Daphnia magna APZ42_032857, DNA damage-binding protein 1

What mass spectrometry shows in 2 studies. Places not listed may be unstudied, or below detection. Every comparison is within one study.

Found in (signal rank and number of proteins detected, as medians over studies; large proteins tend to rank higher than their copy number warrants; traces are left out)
whole organism — no. 920 of 2300 (1 study)
gut — no. 1700 of 5000 (1 study)
whole body — no. 1900 of 4400 (1 study)